Amino acids and related amines in white adipose tissue of sedentary male adult F344 rats

Adult male F344 rats served as sedentary controls in an endurance treadmill training study and were placed daily on a stationary treadmill to match the handling of trained animals. Their white adipose tissue was powdered, homogenized and deproteinized. A targeted panel of amino acids and related amines was then measured with isotope-labelled internal standards.

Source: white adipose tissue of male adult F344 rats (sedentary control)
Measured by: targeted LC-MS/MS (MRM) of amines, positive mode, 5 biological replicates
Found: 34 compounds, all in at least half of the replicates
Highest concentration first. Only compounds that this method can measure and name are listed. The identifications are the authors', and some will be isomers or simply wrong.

| rank | name |
| --- | --- |
| 1 | Taurine |
| 2 | Glutamine |
| 3 | Alanine |
| 4 | Glutamic acid |
| 5 | Glycine |
| 6 | Leucine |
| 7 | Serine |
| 8 | Phenylalanine |
| 9 | Tyrosine |
| 10 | Valine |
| 11 | Threonine |
| 12 | Lysine |
| 13 | Phosphoethanolamine |
| 14 | Asparagine |
| 15 | Arginine |
| 16 | Aspartic acid |
| 17 | Isoleucine |
| 18 | Methionine |
| 19 | Proline |
| 20 | Tryptophan |
| 21 | Histidine |
| 22 | Citrulline |
| 23 | Ethanolamine |
| 24 | Cysteine |
| 25 | Ornithine |
| 26 | beta-Alanine |
| 27 | Hydroxyproline |
| 28 | Anserine |
| 29 | 1-Methylhistidine |
| 30 | 4-Aminobutyric acid |
| 31 | 2-Aminobutyric acid |
| 32 | 2-Aminoadipic acid |
| 33 | Cystathionine |
| 34 | Sarcosine |

Taurine leads the list, followed by glutamine, alanine, glutamate and glycine. Leucine, serine, phenylalanine and tyrosine come next.